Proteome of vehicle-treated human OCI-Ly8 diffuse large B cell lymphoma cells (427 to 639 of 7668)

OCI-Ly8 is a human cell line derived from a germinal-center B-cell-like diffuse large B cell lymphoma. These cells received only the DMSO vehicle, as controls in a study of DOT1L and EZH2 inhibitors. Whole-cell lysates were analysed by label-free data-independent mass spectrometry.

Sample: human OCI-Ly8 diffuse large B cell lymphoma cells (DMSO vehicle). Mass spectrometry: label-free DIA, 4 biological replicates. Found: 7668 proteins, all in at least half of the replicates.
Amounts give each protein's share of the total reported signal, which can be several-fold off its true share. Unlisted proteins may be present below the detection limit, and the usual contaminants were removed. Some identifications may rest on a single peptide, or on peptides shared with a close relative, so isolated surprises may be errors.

| Rank | Symbol | Protein name | Amount (%) |
| --- | --- | --- | --- |
| 427 | CLIC1 | Chloride intracellular channel protein 1 | 0.04 |
| 428 | MZB1 | Marginal zone B- and B1-cell-specific protein | 0.04 |
| 429 | CNN2 | Calponin-2 | 0.04 |
| 430 | SLIRP | SRA stem-loop-interacting RNA-binding protein, mitochondrial | 0.04 |
| 431 | XRCC5 | X-ray repair cross-complementing protein 5 | 0.04 |
| 432 | AIFM1 | Apoptosis-inducing factor 1, mitochondrial | 0.04 |
| 433 | MRPS22 | Small ribosomal subunit protein mS22 | 0.039 |
| 434 | CNDP2 | Cytosolic non-specific dipeptidase | 0.039 |
| 435 | RTN3 | Reticulon-3 | 0.039 |
| 436 | SNRPE | Small nuclear ribonucleoprotein E | 0.039 |
| 437 | MCM2 | DNA replication licensing factor MCM2 | 0.039 |
| 438 | MAPRE1 | Microtubule-associated protein RP/EB family member 1 | 0.039 |
| 439 | ATP5F1D | ATP synthase F(1) complex subunit delta, mitochondrial | 0.039 |
| 440 | PPP1CA | Serine/threonine-protein phosphatase PP1-alpha catalytic subunit | 0.039 |
| 441 | SFXN1 | Sideroflexin-1 | 0.039 |
| 442 | PRMT1 | Protein arginine N-methyltransferase 1 | 0.038 |
| 443 | LMNB2 | Lamin-B2 | 0.038 |
| 444 | PDIA6 | Protein disulfide-isomerase A6 | 0.038 |
| 445 | IMPDH2 | Inosine-5'-monophosphate dehydrogenase 2 | 0.038 |
| 446 | PPP2CA/PPP2CB | Serine/threonine-protein phosphatase 2A catalytic subunit alpha isoform | 0.038 |
| 447 | CSTB | Cystatin-B | 0.038 |
| 448 | G3BP2/G3BP1 | Ras GTPase-activating protein-binding protein 2 | 0.038 |
| 449 | ARPC1B | Actin-related protein 2/3 complex subunit 1B | 0.038 |
| 450 | ATP5MC2/ATP5MC3/ATP5MC1 | ATP synthase F(0) complex subunit C2, mitochondrial | 0.037 |
| 451 | PRPF8 | Pre-mRNA-processing-splicing factor 8 | 0.037 |
| 452 | UQCRC2 | Cytochrome b-c1 complex subunit 2, mitochondrial | 0.037 |
| 453 | PSMC1/PSMC5/PSMC4 | 26S proteasome regulatory subunit 4 | 0.037 |
| 454 | NOLC1 | Nucleolar and coiled-body phosphoprotein 1 | 0.037 |
| 455 | EIF2S2 | Eukaryotic translation initiation factor 2 subunit 2 | 0.037 |
| 456 | POLD1 | DNA polymerase delta catalytic subunit | 0.037 |
| 457 | EIF3G | Eukaryotic translation initiation factor 3 subunit G | 0.037 |
| 458 | LUC7L2/LUC7L | Putative RNA-binding protein Luc7-like 2 | 0.037 |
| 459 | EIF3H | Eukaryotic translation initiation factor 3 subunit H | 0.037 |
| 460 | USP14 | Ubiquitin carboxyl-terminal hydrolase 14 | 0.037 |
| 461 | HYOU1 | Hypoxia up-regulated protein 1 | 0.037 |
| 462 | SNRNP200 | U5 small nuclear ribonucleoprotein 200 kDa helicase | 0.037 |
| 463 | PSMB5 | Proteasome subunit beta type-5 | 0.037 |
| 464 | DNAJC13 | DnaJ homolog subfamily C member 13 | 0.036 |
| 465 | SWAP70 | Switch-associated protein 70 | 0.036 |
| 466 | TAF15/FUS | TATA-binding protein-associated factor 2N | 0.036 |
| 467 | PSME3 | Proteasome activator complex subunit 3 | 0.036 |
| 468 | ACAT1 | Acetyl-CoA acetyltransferase, mitochondrial | 0.036 |
| 469 | BAG2 | BAG family molecular chaperone regulator 2 | 0.036 |
| 470 | ARPC4 | Actin-related protein 2/3 complex subunit 4 | 0.036 |
| 471 | GSTO1 | Glutathione S-transferase omega-1 | 0.036 |
| 472 | ACTR3 | Actin-related protein 3 | 0.036 |
| 473 | BLVRB | Flavin reductase (NADPH) | 0.035 |
| 474 | TFRC | Transferrin receptor protein 1 | 0.035 |
| 475 | TARDBP | TAR DNA-binding protein 43 | 0.035 |
| 476 | RPL9 | Large ribosomal subunit protein uL6 | 0.035 |
| 477 | UBE2L3/UBE2L5 | Ubiquitin-conjugating enzyme E2 L3 | 0.035 |
| 478 | SARS1 | Serine--tRNA ligase, cytoplasmic | 0.035 |
| 479 | TMA7 | Translation machinery-associated protein 7 | 0.035 |
| 480 | AARS1 | Alanine--tRNA ligase, cytoplasmic | 0.035 |
| 481 | NSRP1 | Nuclear speckle splicing regulatory protein 1 | 0.035 |
| 482 | ESD | S-formylglutathione hydrolase | 0.035 |
| 483 | SSRP1 | FACT complex subunit SSRP1 | 0.035 |
| 484 | ACADM | Medium-chain specific acyl-CoA dehydrogenase, mitochondrial | 0.035 |
| 485 | SEPTIN2 | Septin-2 | 0.035 |
| 486 | PSMB7 | Proteasome subunit beta type-7 | 0.035 |
| 487 | ETFA | Electron transfer flavoprotein subunit alpha, mitochondrial | 0.035 |
| 488 | QARS1 | Glutamine--tRNA ligase | 0.035 |
| 489 | GOLGA3 | Golgin subfamily A member 3 | 0.035 |
| 490 | LRRC59 | Leucine-rich repeat-containing protein 59 | 0.035 |
| 491 | GLUD1 | Glutamate dehydrogenase 1, mitochondrial | 0.035 |
| 492 | PSMD7 | 26S proteasome non-ATPase regulatory subunit 7 | 0.034 |
| 493 | DLAT | Dihydrolipoyllysine-residue acetyltransferase component of pyruvate dehydrogenase complex, mitochondrial | 0.034 |
| 494 | EIF3E | Eukaryotic translation initiation factor 3 subunit E | 0.034 |
| 495 | HSPA6/HSPA1A/HSPA1B/… | Heat shock 70 kDa protein 6 | 0.034 |
| 496 | ATP1B3 | Sodium/potassium-transporting ATPase subunit beta-3 | 0.034 |
| 497 | HLA-B | HLA class I histocompatibility antigen, B alpha chain | 0.034 |
| 498 | HDLBP | Vigilin | 0.034 |
| 499 | EPRS1 | Bifunctional glutamate/proline--tRNA ligase | 0.034 |
| 500 | CHORDC1 | Cysteine and histidine-rich domain-containing protein 1 | 0.034 |
| 501 | HNRNPUL2 | Heterogeneous nuclear ribonucleoprotein U-like protein 2 | 0.034 |
| 502 | PSME1 | Proteasome activator complex subunit 1 | 0.034 |
| 503 | UBE2I | SUMO-conjugating enzyme UBC9 | 0.034 |
| 504 | TARS1 | Threonine--tRNA ligase 1, cytoplasmic | 0.033 |
| 505 | RAB1A/RAB1B | Ras-related protein Rab-1A | 0.033 |
| 506 | SH3BGRL3 | SH3 domain-binding glutamic acid-rich-like protein 3 | 0.033 |
| 507 | SMAP | Small acidic protein | 0.033 |
| 508 | TCL1A | T-cell leukemia/lymphoma protein 1A | 0.033 |
| 509 | ABCE1 | ATP-binding cassette sub-family E member 1 | 0.033 |
| 510 | NAA50 | N-alpha-acetyltransferase 50 | 0.033 |
| 511 | VAMP8 | Vesicle-associated membrane protein 8 | 0.033 |
| 512 | ATAD3B/ATAD3A | ATPase family AAA domain-containing protein 3B | 0.033 |
| 513 | PSMB6 | Proteasome subunit beta type-6 | 0.033 |
| 514 | IMMT | MICOS complex subunit MIC60 | 0.033 |
| 515 | SNRPA | U1 small nuclear ribonucleoprotein A | 0.033 |
| 516 | SLC16A1 | Monocarboxylate transporter 1 | 0.033 |
| 517 | MCM6 | DNA replication licensing factor MCM6 | 0.032 |
| 518 | MDH1 | Malate dehydrogenase, cytoplasmic | 0.032 |
| 519 | MCM3 | DNA replication licensing factor MCM3 | 0.032 |
| 520 | GTF2I | General transcription factor II-I | 0.032 |
| 521 | PNP | Purine nucleoside phosphorylase | 0.032 |
| 522 | NUTF2 | Nuclear transport factor 2 | 0.032 |
| 523 | ATP5MG | ATP synthase F(0) complex subunit g, mitochondrial | 0.032 |
| 524 | PRKDC | DNA-dependent protein kinase catalytic subunit | 0.032 |
| 525 | PRKCSH | Glucosidase 2 subunit beta | 0.032 |
| 526 | CAPRIN1 | Caprin-1 | 0.032 |
| 527 | ANXA2/ANXA2P2 | Annexin A2 | 0.032 |
| 528 | DEK | Protein DEK | 0.032 |
| 529 | TSN | Translin | 0.032 |
| 530 | TOP1 | DNA topoisomerase 1 | 0.032 |
| 531 | PFKP | ATP-dependent 6-phosphofructokinase, platelet type | 0.032 |
| 532 | GNB1/GNB4/GNB2 | Guanine nucleotide-binding protein G(I)/G(S)/G(T) subunit beta-1 | 0.032 |
| 533 | UBE2D3/UBE2D2 | Ubiquitin-conjugating enzyme E2 D3 | 0.031 |
| 534 | ANXA6 | Annexin A6 | 0.031 |
| 535 | APEX1 | DNA repair nuclease/redox regulator APEX1 | 0.031 |
| 536 | TXNRD1 | Thioredoxin reductase 1, cytoplasmic | 0.031 |
| 537 | MSH3 | DNA mismatch repair protein Msh3 | 0.031 |
| 538 | DUT | Deoxyuridine 5'-triphosphate nucleotidohydrolase, mitochondrial | 0.031 |
| 539 | NUP188 | Nucleoporin NUP188 | 0.031 |
| 540 | API5 | Apoptosis inhibitor 5 | 0.031 |
| 541 | IFI30 | Gamma-interferon-inducible lysosomal thiol reductase | 0.031 |
| 542 | NOP56 | Nucleolar protein 56 | 0.031 |
| 543 | LYN/BLK/LCK/… | Tyrosine-protein kinase Lyn | 0.031 |
| 544 | EHD1/EHD3/EHD2 | EH domain-containing protein 1 | 0.031 |
| 545 | MSH6 | DNA mismatch repair protein Msh6 | 0.03 |
| 546 | GLO1 | Lactoylglutathione lyase | 0.03 |
| 547 | DNAJC8 | DnaJ homolog subfamily C member 8 | 0.03 |
| 548 | RAC1 | Ras-related C3 botulinum toxin substrate 1 | 0.03 |
| 549 | STRAP | Serine-threonine kinase receptor-associated protein | 0.03 |
| 550 | CORO1C | Coronin-1C | 0.03 |
| 551 | FKBP4 | Peptidyl-prolyl cis-trans isomerase FKBP4 | 0.03 |
| 552 | PSMB4 | Proteasome subunit beta type-4 | 0.03 |
| 553 | GNAS/GNAI2/GNAI3/… | Guanine nucleotide-binding protein G(s) subunit alpha isoforms XLas | 0.03 |
| 554 | CLIC4 | Chloride intracellular channel protein 4 | 0.03 |
| 555 | HADHA | Trifunctional enzyme subunit alpha, mitochondrial | 0.03 |
| 556 | DDX3X/DDX3Y | ATP-dependent RNA helicase DDX3X | 0.03 |
| 557 | NAT10 | RNA cytidine acetyltransferase | 0.03 |
| 558 | MTHFD2 | Bifunctional methylenetetrahydrofolate dehydrogenase/cyclohydrolase, mitochondrial | 0.03 |
| 559 | UBL4A | Ubiquitin-like protein 4A | 0.03 |
| 560 | ELOB | Elongin-B | 0.03 |
| 561 | ALDH18A1 | Delta-1-pyrroline-5-carboxylate synthase | 0.03 |
| 562 | SUCLG1 | Succinate--CoA ligase [ADP/GDP-forming] subunit alpha, mitochondrial | 0.03 |
| 563 | USP7 | Ubiquitin carboxyl-terminal hydrolase 7 | 0.03 |
| 564 | FERMT3 | Fermitin family homolog 3 | 0.03 |
| 565 | HADH | Hydroxyacyl-coenzyme A dehydrogenase, mitochondrial | 0.029 |
| 566 | DARS1 | Aspartate--tRNA ligase, cytoplasmic | 0.029 |
| 567 | RUVBL1 | RuvB-like 1 | 0.029 |
| 568 | RPS29 | Small ribosomal subunit protein uS14 | 0.029 |
| 569 | FDPS | Farnesyl pyrophosphate synthase | 0.029 |
| 570 | U2AF1 | Splicing factor U2AF 35 kDa subunit | 0.029 |
| 571 | CXCR4 | C-X-C chemokine receptor type 4 | 0.029 |
| 572 | CHD8 | Chromodomain-helicase-DNA-binding protein 8 | 0.029 |
| 573 | IPO7 | Importin-7 | 0.029 |
| 574 | MTA1/MTA2/MTA3 | Metastasis-associated protein MTA1 | 0.029 |
| 575 | FUS | RNA-binding protein FUS | 0.029 |
| 576 | YBX1 | Y-box-binding protein 1 | 0.029 |
| 577 | DDX1 | ATP-dependent RNA helicase DDX1 | 0.029 |
| 578 | PSMD11 | 26S proteasome non-ATPase regulatory subunit 11 | 0.029 |
| 579 | GMFG | Glia maturation factor gamma | 0.028 |
| 580 | CALU | Calumenin | 0.028 |
| 581 | TEX10 | Testis-expressed protein 10 | 0.028 |
| 582 | YARS1 | Tyrosine--tRNA ligase, cytoplasmic | 0.028 |
| 583 | ARPC3 | Actin-related protein 2/3 complex subunit 3 | 0.028 |
| 584 | XPO1 | Exportin-1 | 0.028 |
| 585 | RRM1 | Ribonucleoside-diphosphate reductase large subunit | 0.028 |
| 586 | RPL37A | Large ribosomal subunit protein eL43 | 0.028 |
| 587 | MACROH2A1/MACROH2A2 | Core histone macro-H2A.1 | 0.028 |
| 588 | HDAC1/HDAC2 | Histone deacetylase 1 | 0.028 |
| 589 | SNRNP70 | U1 small nuclear ribonucleoprotein 70 kDa | 0.028 |
| 590 | EIF2S1 | Eukaryotic translation initiation factor 2 subunit 1 | 0.028 |
| 591 | RPA1 | Replication protein A 70 kDa DNA-binding subunit | 0.028 |
| 592 | EIF6 | Eukaryotic translation initiation factor 6 | 0.028 |
| 593 | CBX5 | Chromobox protein homolog 5 | 0.028 |
| 594 | EIF1AX/EIF1AY | Eukaryotic translation initiation factor 1A, X-chromosomal | 0.028 |
| 595 | EIF3D | Eukaryotic translation initiation factor 3 subunit D | 0.028 |
| 596 | SRSF5 | Serine/arginine-rich splicing factor 5 | 0.028 |
| 597 | SEPTIN11/SEPTIN8/SEPTIN6 | Septin-11 | 0.028 |
| 598 | SSB | Lupus La protein | 0.028 |
| 599 | SF3B2 | Splicing factor 3B subunit 2 | 0.028 |
| 600 | MYL12B/MYL12A | Myosin regulatory light chain 12B | 0.028 |
| 601 | SF3B6 | Splicing factor 3B subunit 6 | 0.028 |
| 602 | TBCA | Tubulin-specific chaperone A | 0.027 |
| 603 | PPP2R1A/PPP2R1B | Serine/threonine-protein phosphatase 2A 65 kDa regulatory subunit A alpha isoform | 0.027 |
| 604 | AP1B1/AP2B1 | AP-1 complex subunit beta-1 | 0.027 |
| 605 | CRYZ | Quinone oxidoreductase | 0.027 |
| 606 | HNRNPR | Heterogeneous nuclear ribonucleoprotein R | 0.027 |
| 607 | AHSA1 | Activator of 90 kDa heat shock protein ATPase homolog 1 | 0.027 |
| 608 | KARS1 | Lysine--tRNA ligase | 0.027 |
| 609 | PGM1 | Phosphoglucomutase-1 | 0.027 |
| 610 | DDT/DDTL | D-dopachrome decarboxylase | 0.027 |
| 611 | HDGF | Hepatoma-derived growth factor | 0.027 |
| 612 | MRPL11 | Large ribosomal subunit protein uL11m | 0.027 |
| 613 | NANS | N-acetylneuraminate-9-phosphate synthase | 0.027 |
| 614 | SEC61B | Protein transport protein Sec61 subunit beta | 0.027 |
| 615 | COPB1 | Coatomer subunit beta | 0.027 |
| 616 | OLA1 | Obg-like ATPase 1 | 0.027 |
| 617 | ELAC2 | Zinc phosphodiesterase ELAC protein 2 | 0.027 |
| 618 | ECH1 | Delta(3,5)-Delta(2,4)-dienoyl-CoA isomerase, mitochondrial | 0.027 |
| 619 | MARCKSL1 | MARCKS-related protein | 0.027 |
| 620 | UBE2V2/UBE2V1 | Ubiquitin-conjugating enzyme E2 variant 2 | 0.027 |
| 621 | NUDT1 | Oxidized purine nucleoside triphosphate hydrolase | 0.027 |
| 622 | FTH1 | Ferritin heavy chain | 0.027 |
| 623 | PPP5C | Serine/threonine-protein phosphatase 5 | 0.026 |
| 624 | CHD4 | Chromodomain-helicase-DNA-binding protein 4 | 0.026 |
| 625 | IPO5 | Importin-5 | 0.026 |
| 626 | ZC3H15 | Zinc finger CCCH domain-containing protein 15 | 0.026 |
| 627 | CAND1 | Cullin-associated NEDD8-dissociated protein 1 | 0.026 |
| 628 | PSMB2 | Proteasome subunit beta type-2 | 0.026 |
| 629 | KPNA2 | Importin subunit alpha-1 | 0.026 |
| 630 | RPS27A | Ubiquitin-ribosomal protein eS31 fusion protein | 0.026 |
| 631 | ACAD9 | Complex I assembly factor ACAD9, mitochondrial | 0.026 |
| 632 | NOP58 | Nucleolar protein 58 | 0.026 |
| 633 | PALM2AKAP2 | PALM2-AKAP2 fusion protein | 0.026 |
| 634 | PSMD13 | 26S proteasome non-ATPase regulatory subunit 13 | 0.026 |
| 635 | SNRPB2/SNRPA | U2 small nuclear ribonucleoprotein B'' | 0.026 |
| 636 | DDX17 | Probable ATP-dependent RNA helicase DDX17 | 0.026 |
| 637 | C8orf33 | UPF0488 protein C8orf33 | 0.026 |
| 638 | CIAPIN1 | Anamorsin | 0.026 |
| 639 | MYBBP1A | Myb-binding protein 1A | 0.026 |